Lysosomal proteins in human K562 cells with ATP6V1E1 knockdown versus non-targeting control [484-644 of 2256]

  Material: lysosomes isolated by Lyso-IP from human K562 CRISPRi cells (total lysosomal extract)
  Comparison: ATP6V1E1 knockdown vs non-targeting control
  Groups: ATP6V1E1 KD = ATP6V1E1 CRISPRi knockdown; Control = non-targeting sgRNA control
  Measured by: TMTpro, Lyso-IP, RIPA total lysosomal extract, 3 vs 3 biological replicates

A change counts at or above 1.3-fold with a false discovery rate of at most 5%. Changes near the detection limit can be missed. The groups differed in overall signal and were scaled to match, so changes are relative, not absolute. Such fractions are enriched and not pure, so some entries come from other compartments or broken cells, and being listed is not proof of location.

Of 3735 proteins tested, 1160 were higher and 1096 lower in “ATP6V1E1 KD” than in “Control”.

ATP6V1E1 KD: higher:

| gene | name | factor | replicates agreeing |
| --- | --- | --- | --- |
| MFSD4B | Sodium-dependent glucose transporter 1 | 2.4x | 3/3 |
| GOPC | Golgi-associated PDZ and coiled-coil motif-containing protein | 2.4x | 3/3 |
| TPI1 | Triosephosphate isomerase | 2.4x | 3/3 |
| ANTXR2 | Anthrax toxin receptor 2 | 2.4x | 3/3 |
| CIB1 | Calcium and integrin-binding protein 1 | 2.4x | 3/3 |
| FASN | Fatty acid synthase | 2.4x | 3/3 |
| UXS1 | UDP-glucuronic acid decarboxylase 1 | 2.4x | 3/3 |
| PGK1 | Phosphoglycerate kinase 1 | 2.4x | 3/3 |
| GOLM2 | Protein GOLM2 | 2.4x | 3/3 |
| NECTIN2 | Nectin-2 | 2.4x | 3/3 |
| CEP131 | Centrosomal protein of 131 kDa | 2.4x | 3/3 |
| KDM2A | Lysine-specific demethylase 2A | 2.4x | 3/3 |
| UBE2N | Ubiquitin-conjugating enzyme E2 N | 2.4x | 3/3 |
| F2R | Proteinase-activated receptor 1 | 2.4x | 3/3 |
| SIX5 | Homeobox protein SIX5 | 2.4x | 3/3 |
| ALDOA | Fructose-bisphosphate aldolase A | 2.4x | 3/3 |
| ERMAP | Erythroid membrane-associated protein | 2.4x | 3/3 |
| PDXDC1 | Pyridoxal-dependent decarboxylase domain-containing protein 1 | 2.4x | 3/3 |
| RELT | Tumor necrosis factor receptor superfamily member 19L | 2.4x | 3/3 |
| B3GNT2 | N-acetyllactosaminide beta-1,3-N-acetylglucosaminyltransferase 2 | 2.4x | 3/3 |
| ACLY | ATP-citrate synthase | 2.3x | 3/3 |
| STX6 | Syntaxin-6 | 2.3x | 3/3 |
| ITGB5 | Integrin beta-5 | 2.3x | 3/3 |
| PRG2 | Bone marrow proteoglycan | 2.3x | 3/3 |
| DSC2 | Desmocollin-2 | 2.3x | 3/3 |
| VANGL1 | Vang-like protein 1 | 2.3x | 3/3 |
| RNF130 | E3 ubiquitin-protein ligase RNF130 | 2.3x | 3/3 |
| TBK1 | Serine/threonine-protein kinase TBK1 | 2.3x | 3/3 |
| PTPRS | Receptor-type tyrosine-protein phosphatase S | 2.3x | 3/3 |
| CMIP | C-Maf-inducing protein | 2.3x | 3/3 |
| BMPR1A | Bone morphogenetic protein receptor type-1A | 2.3x | 3/3 |
| PGAM1 | Phosphoglycerate mutase 1 | 2.3x | 3/3 |
| SPPL2B | Signal peptide peptidase-like 2B | 2.3x | 3/3 |
| LMAN1 | Protein ERGIC-53 | 2.3x | 3/3 |
| CAT | Catalase | 2.3x | 3/3 |
| SLC5A3 | Sodium/myo-inositol cotransporter | 2.3x | 3/3 |
| PRF1 | Perforin-1 | 2.3x | 3/3 |
| YKT6 | Synaptobrevin homolog YKT6 | 2.3x | 3/3 |
| ADGRE5 | Adhesion G protein-coupled receptor E5 | 2.3x | 3/3 |
| WWP2 | NEDD4-like E3 ubiquitin-protein ligase WWP2 | 2.3x | 3/3 |
| GDI2 | Rab GDP dissociation inhibitor beta | 2.3x | 3/3 |
| TMEM165 | Putative divalent cation/proton antiporter TMEM165 | 2.3x | 3/3 |
| TFR2 | Transferrin receptor protein 2 | 2.3x | 3/3 |
| KIAA2013 | Uncharacterized protein KIAA2013 | 2.3x | 3/3 |
| BSDC1 | BSD domain-containing protein 1 | 2.3x | 3/3 |
| SLC2A1 | Solute carrier family 2, facilitated glucose transporter member 1 | 2.3x | 3/3 |
| UBIAD1 | UbiA prenyltransferase domain-containing protein 1 | 2.3x | 3/3 |
| VCL | Vinculin | 2.3x | 3/3 |
| KCNH7 | Voltage-gated inwardly rectifying potassium channel KCNH7 | 2.2x | 3/3 |
| SLC2A3 | Solute carrier family 2, facilitated glucose transporter member 3 | 2.2x | 3/3 |
| SEC22B | Vesicle-trafficking protein SEC22b | 2.2x | 3/3 |
| DDHD2 | Triacylglycerol hydrolase DDHD2 | 2.2x | 3/3 |
| TNFRSF10A | Tumor necrosis factor receptor superfamily member 10A | 2.2x | 3/3 |
| STEAP3 | Metalloreductase STEAP3 | 2.2x | 3/3 |
| PAICS | Bifunctional phosphoribosylaminoimidazole carboxylase/phosphoribosylaminoimidazole succinocarboxamide synthetase | 2.2x | 3/3 |
| TM9SF4 | Transmembrane 9 superfamily member 4 | 2.2x | 3/3 |
| C1GALT1C1 | C1GALT1-specific chaperone 1 | 2.2x | 3/3 |
| UBE2V1 | Ubiquitin-conjugating enzyme E2 variant 1 | 2.2x | 3/3 |
| MDH1 | Malate dehydrogenase, cytoplasmic | 2.2x | 3/3 |
| TMT1A | Thiol S-methyltransferase TMT1A | 2.2x | 3/3 |
| PDCD6IP | Programmed cell death 6-interacting protein | 2.2x | 3/3 |
| MAN2A2 | Alpha-mannosidase 2x | 2.2x | 3/3 |
| FRRS1 | Ferric-chelate reductase 1 | 2.2x | 3/3 |
| RETREG3 | Reticulophagy regulator 3 | 2.2x | 3/3 |
| CSPP1 | Centrosome and spindle pole-associated protein 1 | 2.2x | 3/3 |
| SLC22A5 | Organic cation/carnitine transporter 2 | 2.2x | 3/3 |
| STX17 | Syntaxin-17 | 2.2x | 3/3 |
| YIPF4 | Protein YIPF4 | 2.2x | 3/3 |
| TXNRD1 | Thioredoxin reductase 1, cytoplasmic | 2.2x | 3/3 |
| VANGL2 | Vang-like protein 2 | 2.2x | 3/3 |
| RRM2 | Ribonucleoside-diphosphate reductase subunit M2 | 2.2x | 3/3 |
| TM9SF2 | Transmembrane 9 superfamily member 2 | 2.2x | 3/3 |
| ATP1B2 | Sodium/potassium-transporting ATPase subunit beta-2 | 2.2x | 3/3 |
| SLC2A14 | Solute carrier family 2, facilitated glucose transporter member 14 | 2.2x | 3/3 |
| NRDC | Nardilysin | 2.2x | 3/3 |
| CAST | Calpastatin | 2.2x | 3/3 |
| G6PD | Glucose-6-phosphate 1-dehydrogenase | 2.2x | 3/3 |
| PKM | Pyruvate kinase PKM | 2.2x | 3/3 |
| NOTCH1 | Neurogenic locus notch homolog protein 1 | 2.2x | 3/3 |
| CDCP1 | CUB domain-containing protein 1 | 2.2x | 3/3 |
| UGCG | Ceramide glucosyltransferase | 2.2x | 3/3 |

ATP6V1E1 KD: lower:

| gene name | name | factor | replicates agreeing |
| --- | --- | --- | --- |
| HNRNPC | Heterogeneous nuclear ribonucleoproteins C1/C2 | 2.5x | 3/3 |
| U2AF2 | Splicing factor U2AF 65 kDa subunit | 2.5x | 3/3 |
| NAT10 | RNA cytidine acetyltransferase | 2.5x | 3/3 |
| NUMA1 | Nuclear mitotic apparatus protein 1 | 2.5x | 3/3 |
| RBMXL3 | RNA-binding motif protein, X-linked-like-3 | 2.5x | 3/3 |
| SHROOM4 | Protein Shroom4 | 2.5x | 3/3 |
| DHX37 | Probable ATP-dependent RNA helicase DHX37 | 2.5x | 3/3 |
| ZNF24 | Zinc finger protein 24 | 2.5x | 3/3 |
| HMGN2 | Non-histone chromosomal protein HMG-17 | 2.5x | 3/3 |
| HNRNPAB | Heterogeneous nuclear ribonucleoprotein A/B | 2.5x | 3/3 |
| RIF1 | Telomere-associated protein RIF1 | 2.5x | 3/3 |
| ABCB6 | ATP-binding cassette sub-family B member 6 | 2.5x | 3/3 |
| SMARCA5 | SWI/SNF-related matrix-associated actin-dependent regulator of chromatin subfamily A member 5 | 2.5x | 3/3 |
| SF1 | Splicing factor 1 | 2.5x | 3/3 |
| SMARCE1 | SWI/SNF-related matrix-associated actin-dependent regulator of chromatin subfamily E member 1 | 2.5x | 3/3 |
| ASH2L | Set1/Ash2 histone methyltransferase complex subunit ASH2 | 2.5x | 3/3 |
| RBM15 | RNA-binding protein 15 | 2.5x | 3/3 |
| SLC48A1 | Heme transporter HRG1 | 2.5x | 3/3 |
| GPATCH4 | G patch domain-containing protein 4 | 2.5x | 3/3 |
| KNOP1 | Lysine-rich nucleolar protein 1 | 2.5x | 3/3 |
| EWSR1 | RNA-binding protein EWS | 2.5x | 3/3 |
| SET | Protein SET | 2.5x | 3/3 |
| FUS | RNA-binding protein FUS | 2.5x | 3/3 |
| ABCB5 | ATP-binding cassette sub-family B member 5 | 2.4x | 3/3 |
| ALYREF | THO complex subunit 4 | 2.4x | 3/3 |
| SRSF1 | Serine/arginine-rich splicing factor 1 | 2.4x | 3/3 |
| ATP6V1F | V-type proton ATPase subunit F | 2.4x | 3/3 |
| SNRPA | U1 small nuclear ribonucleoprotein A | 2.4x | 3/3 |
| HDAC2 | Histone deacetylase 2 | 2.4x | 3/3 |
| SF3B4 | Splicing factor 3B subunit 4 | 2.4x | 3/3 |
| PABPN1 | Polyadenylate-binding protein 2 | 2.4x | 3/3 |
| PPIL2 | RING-type E3 ubiquitin-protein ligase PPIL2 | 2.4x | 3/3 |
| MYO1D | Unconventional myosin-Id | 2.4x | 3/3 |
| SLC2A8 | Solute carrier family 2, facilitated glucose transporter member 8 | 2.4x | 3/3 |
| CTNNBL1 | Beta-catenin-like protein 1 | 2.4x | 3/3 |
| EPB41L3 | Band 4.1-like protein 3 | 2.4x | 3/3 |
| TOP1 | DNA topoisomerase 1 | 2.4x | 3/3 |
| DEK | Protein DEK | 2.4x | 3/3 |
| ILF3 | Interleukin enhancer-binding factor 3 | 2.4x | 3/3 |
| FMNL1 | Formin-like protein 1 | 2.4x | 3/3 |
| HNRNPR | Heterogeneous nuclear ribonucleoprotein R | 2.4x | 3/3 |
| KHSRP | Far upstream element-binding protein 2 | 2.4x | 3/3 |
| HNRNPA0 | Heterogeneous nuclear ribonucleoprotein A0 | 2.4x | 3/3 |
| INPPL1 | Phosphatidylinositol 3,4,5-trisphosphate 5-phosphatase 2 | 2.4x | 3/3 |
| SLC8B1 | Mitochondrial sodium/calcium exchanger protein | 2.4x | 3/3 |
| NCBP1 | Nuclear cap-binding protein subunit 1 | 2.4x | 3/3 |
| EPB41L1 | Band 4.1-like protein 1 | 2.4x | 3/3 |
| ELAVL1 | ELAV-like protein 1 | 2.4x | 3/3 |
| HNRNPK | Heterogeneous nuclear ribonucleoprotein K | 2.4x | 3/3 |
| RBM28 | RNA-binding protein 28 | 2.4x | 3/3 |
| BCLAF1 | Bcl-2-associated transcription factor 1 | 2.4x | 3/3 |
| RRP12 | RRP12-like protein | 2.4x | 3/3 |
| THOC2 | THO complex subunit 2 | 2.4x | 3/3 |
| SLTM | SAFB-like transcription modulator | 2.4x | 3/3 |
| MCM3 | DNA replication licensing factor MCM3 | 2.4x | 3/3 |
| AKAP8L | A-kinase anchor protein 8-like | 2.4x | 3/3 |
| ZNF121 | Zinc finger protein 121 | 2.4x | 3/3 |
| CCDC12 | Coiled-coil domain-containing protein 12 | 2.4x | 3/3 |
| MCM7 | DNA replication licensing factor MCM7 | 2.4x | 3/3 |
| IMP4 | U3 small nucleolar ribonucleoprotein protein IMP4 | 2.4x | 3/3 |
| BCAR1 | Breast cancer anti-estrogen resistance protein 1 | 2.4x | 3/3 |
| HMGB2 | High mobility group protein B2 | 2.4x | 3/3 |
| HNRNPLL | Heterogeneous nuclear ribonucleoprotein L-like | 2.4x | 3/3 |
| LUC7L2 | Putative RNA-binding protein Luc7-like 2 | 2.3x | 3/3 |
| TCEANC2 | Transcription elongation factor A N-terminal and central domain-containing protein 2 | 2.3x | 3/3 |
| CHD4 | Chromodomain-helicase-DNA-binding protein 4 | 2.3x | 3/3 |
| PRPF40A | Pre-mRNA-processing factor 40 homolog A | 2.3x | 3/3 |
| HIRA | Protein HIRA | 2.3x | 3/3 |
| MKI67 | Proliferation marker protein Ki-67 | 2.3x | 3/3 |
| ZGPAT | Zinc finger CCCH-type with G patch domain-containing protein | 2.3x | 3/3 |
| SRRT | Serrate RNA effector molecule homolog | 2.3x | 3/3 |
| RALY | RNA-binding protein Raly | 2.3x | 3/3 |
| SNRNP200 | U5 small nuclear ribonucleoprotein 200 kDa helicase | 2.3x | 3/3 |
| GTF2F1 | General transcription factor IIF subunit 1 | 2.3x | 3/3 |
| CREG1 | Protein CREG1 | 2.3x | 3/3 |
| REXO4 | RNA exonuclease 4 | 2.3x | 3/3 |
| SMC1A | Structural maintenance of chromosomes protein 1A | 2.3x | 3/3 |
| MATR3 | Matrin-3 | 2.3x | 3/3 |
| MTREX | Exosome RNA helicase MTR4 | 2.3x | 3/3 |
| WDR46 | WD repeat-containing protein 46 | 2.3x | 3/3 |